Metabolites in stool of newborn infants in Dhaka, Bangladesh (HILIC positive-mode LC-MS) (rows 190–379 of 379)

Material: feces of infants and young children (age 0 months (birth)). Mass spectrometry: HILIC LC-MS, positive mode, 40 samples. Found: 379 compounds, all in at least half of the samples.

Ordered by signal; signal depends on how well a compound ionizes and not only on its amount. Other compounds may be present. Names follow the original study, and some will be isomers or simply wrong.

  CAR 18:2 — seen in 36 of 40
  SM 18:1;O2/16:1 — seen in 31 of 40
  CAR 14:0;OH — seen in 35 of 40
  DG 36:3 — seen in 35 of 40
  N,N-Dimethylhexadecylamine
  Glycine
  6,8-Dihydroxypurine
  Methionine sulfoxide
  His-Pro — seen in 39 of 40
  CAR 12:0;O — seen in 32 of 40
  N-Monomethylarginine
  Pseudouridine
  LPE 18:3 — seen in 39 of 40
  Cytidine
  CAR 5:1 — seen in 35 of 40
  Pro-Gln
  Palmitoleoyl ethanolamide
  DG 34:1 — seen in 36 of 40
  5-Hydroxyectoine
  Glu-Leu — seen in 39 of 40
  Val-Glu
  Pipecolic acid
  13-cis-Retinoic acid — seen in 38 of 40
  N-Acetylaspartic acid
  Glu-Lys — seen in 39 of 40
  N6,N6-Dimethyllysine
  Deoxycytidine
  Acetylcholine
  Tyr-Pro
  Thymidine — seen in 39 of 40
  N-Acetylphenylalanine
  Tryptamine
  Glycidyl linoleate — seen in 39 of 40
  Seryl-isoleucine — seen in 39 of 40
  N-Acetylmethionine — seen in 38 of 40
  Ile-Thr — seen in 36 of 40
  N-Eicosanoyl ethanolamine — seen in 37 of 40
  Arg-Leu — seen in 33 of 40
  SM 18:1;O2/18:0 — seen in 33 of 40
  Adenosine — seen in 38 of 40
  Urobilinogen — seen in 34 of 40
  CAR 18:1;O — seen in 37 of 40
  Glucosamine
  Thr-Ile — seen in 39 of 40
  Isoleucyl-Alanine — seen in 37 of 40
  Ala-Arg or Arg-Ala — seen in 37 of 40
  CAR 10:0;OH — seen in 32 of 40
  SM 18:1;O2/14:0 — seen in 28 of 40
  Lys-Leu — seen in 31 of 40
  His-Val — seen in 37 of 40
  PC O-34:3 — seen in 33 of 40
  Deoxyadenosine — seen in 32 of 40
  1-Methyluric acid — seen in 35 of 40
  Arg-Val — seen in 33 of 40
  Hydroxyproline
  Thr-Gly — seen in 35 of 40
  Glutaminyl-isoleucine — seen in 33 of 40
  N-Acetylglutamine — seen in 39 of 40
  4-Hydroxyhippuric acid — seen in 39 of 40
  Trp-Pro — seen in 39 of 40
  N-Methylproline
  Cyclohexylamine
  LPC 20:1 — seen in 29 of 40
  Stearamide — seen in 37 of 40
  Thr-Thr
  Nicotinamide — seen in 39 of 40
  Phe-Leu — seen in 34 of 40
  Glycyl-Valine
  Ser-Val — seen in 36 of 40
  SM 18:1;O2/22:0 — seen in 32 of 40
  O-Ethylhomoserine
  Alanyl-lysine or Lysyl-alanine
  Xanthopterin — seen in 36 of 40
  Ectoine
  4-Guanidinobutanoic acid — seen in 39 of 40
  Dimethylethanolamine
  Gly-Arg — seen in 37 of 40
  LPC 19:0 — seen in 32 of 40
  1,7-Dimethyluric acid — seen in 27 of 40
  Methylimidazoleacetic acid
  Solanidine — seen in 32 of 40
  Pro-Met — seen in 39 of 40
  Acetaminophen
  4-Aminohippuric acid
  5-Methylcytidine — seen in 36 of 40
  SM 18:1;O2/20:0 — seen in 28 of 40
  N-Myristoylglycine
  CAR 20:0 — seen in 36 of 40
  N-Lauroylglycine
  1,5-Isoquinolinediol — seen in 37 of 40
  Anandamide
  Imidazoleacetic acid — seen in 38 of 40
  LPE 14:0 — seen in 35 of 40
  Prolylglycine — seen in 39 of 40
  Myristoleic acid
  Dihydrocholesterol — seen in 37 of 40
  Val-Asp
  Anthranilic acid
  Tyr-Leu — seen in 36 of 40
  DG 36:2 — seen in 37 of 40
  7alpha-Hydroxy-4-cholesten-3-one — seen in 39 of 40
  LPE 17:0 — seen in 31 of 40
  N6-Methyllysine — seen in 39 of 40
  Ser-Thr — seen in 38 of 40
  N-Acetylalanine
  Pantothenol
  Ala-Thr — seen in 37 of 40
  Tryptophyl-Leucine — seen in 38 of 40
  Cotinine
  Asn-Ile — seen in 36 of 40
  Arg-Thr — seen in 37 of 40
  Pyroglutamic acid — seen in 39 of 40
  Dihydroxyquinoline — seen in 33 of 40
  Lys-Gln — seen in 39 of 40
  Atenolol — seen in 35 of 40
  Metronidazole — seen in 37 of 40
  Arg-Ser — seen in 36 of 40
  Glutamyl-Alanine — seen in 36 of 40
  Histidinol
  Asp-Pro — seen in 32 of 40
  Ranitidine — seen in 22 of 40
  Hydroxymetronidazole — seen in 35 of 40
  LPE 20:4 — seen in 31 of 40
  Pterin — seen in 30 of 40
  LPC 20:2 — seen in 27 of 40
  CAR 6:0;O — seen in 24 of 40
  Alanyl-phenylalanine or Phenylalanyl-alanine — seen in 39 of 40
  Guanidoacetic acid — seen in 39 of 40
  Methylguanidine — seen in 39 of 40
  Deoxycortisol — seen in 33 of 40
  CAR 18:0;OH — seen in 31 of 40
  LPE 18:2 — seen in 32 of 40
  5-Methylcytosine
  SM 17:1;O2/16:0 — seen in 27 of 40
  4-Methyl-5-thiazoleethanol — seen in 30 of 40
  His-Leu — seen in 22 of 40
  Gly-Ser — seen in 21 of 40
  Asn-Thr — seen in 23 of 40
  CAR 26:0 — seen in 35 of 40
  3-(N-Acetyl-L-cystein-S-yl) acetaminophen — seen in 31 of 40
  Cyclomethyltryptophan — seen in 34 of 40
  1-Methylhistamine
  Pro-Asp — seen in 36 of 40
  Isoamylamine
  5-Hydroxymethyl-4-methyluracil
  Valyl-Asparagine — seen in 25 of 40
  2-Aminoacetophenone
  Phe-Gly — seen in 20 of 40
  Valyl-tryptophan — seen in 23 of 40
  CAR 20:4 — seen in 24 of 40
  3-Methoxytyramine
  Tyrosyl-Valine — seen in 34 of 40
  Monoethylglycinexylidide — seen in 33 of 40
  3,4-Dimethoxybenzaldehyde
  Asparaginyl-Glutamic acid — seen in 30 of 40
  Hippuric acid — seen in 39 of 40
  Ser-Ser — seen in 30 of 40
  Ala-His — seen in 24 of 40
  Arg-Asn — seen in 37 of 40
  N-Oleoyl glycine — seen in 34 of 40
  Gly-His — seen in 23 of 40
  Ser-Lys — seen in 21 of 40
  N-Acetylcysteine — seen in 34 of 40
  Asparaginyl-Valine — seen in 21 of 40
  Salsolinol — seen in 38 of 40
  Glutaminyl-alanine or Alanyl-glutamine — seen in 39 of 40
  Warfarin — seen in 20 of 40
  Histidyl-Alanine — seen in 23 of 40
  His-Phe — seen in 20 of 40
  Homocitrulline — seen in 26 of 40
  Gly-Gly — seen in 20 of 40
  Serotonin — seen in 34 of 40
  Gly-Asp — seen in 23 of 40
  Asparaginyl-Lysine — seen in 37 of 40
  Trimethylamine N-oxide — seen in 35 of 40
  Allopurinol riboside — seen in 28 of 40
  trans-3-Hydroxycotinine — seen in 23 of 40
  Phe-Tyr — seen in 20 of 40
  Met-Leu — seen in 21 of 40
  Thr-Asp — seen in 20 of 40
  Ile-Met — seen in 20 of 40
  7-Methyladenine — seen in 37 of 40
  Methionyl-Valine — seen in 24 of 40
  Phenylacetylglycine — seen in 35 of 40
  Piperine — seen in 27 of 40
  Tyr-Tyr — seen in 22 of 40
  Valyl-Methionine — seen in 24 of 40
  Ribothymidine — seen in 21 of 40
  Gln-Gln — seen in 21 of 40
  Petasinine — seen in 20 of 40